## Caenorhabditis elegans rnp-4 (RNA-binding protein rnp-4)

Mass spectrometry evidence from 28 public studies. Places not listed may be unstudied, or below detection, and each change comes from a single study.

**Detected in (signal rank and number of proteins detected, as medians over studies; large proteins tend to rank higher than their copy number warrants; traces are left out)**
* gravid adult — #560 of 3400 (1 study)
* whole organism — #640 of 3800 (7 studies, 440 to 1900)
* embryo — #480 of 1900 (1 study)
* gonad — #570 of 2500 (1 study)
* L4 larva — #1000 of 6000 (1 study)
* larva — #780 of 3300 (1 study)
* whole body — #1000 of 5100 (8 studies, middle half 770 to 1300)
* dauer larva — #780 of 3100 (1 study)
* whole animal — #1200 of 4300 (5 studies, 97 to 2000)
* intestine — #930 of 2100 (1 study)
* young adult — #1800 of 5200 (2 studies, 1000 to 2600)
* adult worm — #1100 of 2100 (1 study)

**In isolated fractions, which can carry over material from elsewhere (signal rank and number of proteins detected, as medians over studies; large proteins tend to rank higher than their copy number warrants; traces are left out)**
* whole-animal lysate, soluble fraction — #720 of 4000 (1 study)
* L4 larva, mitochondria — #870 of 5900 (1 study)

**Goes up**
* UV-B (60 mJ/cm2, 6 h) vs mock treatment — whole L1 larvae of Caenorhabditis elegans (wild type N2) — 1.6x (n=5)
* UV-B (60 mJ/cm2, 6 h) vs mock treatment — whole L1 larvae of Caenorhabditis elegans lin-52(n771) mutants — 1.6x (n=5)
* daf-2(e1370) vs wild type, both at day 15 of adulthood — whole adult C. elegans worms — 2.2x (n=4)

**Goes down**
* added Sip1 vs no added chaperone — insoluble fraction of lysate from non-synchronized hsp-17 deletion Caenorhabditis elegans heated at 37 °C — 2.2x (n=4)

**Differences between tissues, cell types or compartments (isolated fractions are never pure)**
* gonad vs intestine, single-worm tissue — Caenorhabditis elegans — 2.2x higher (n=6)
* gonad vs intestine, tissue pooled from five worms — Caenorhabditis elegans — 1.9x higher (n=4)
* gonad vs intestine — Caenorhabditis elegans — 3.3x higher (n=3)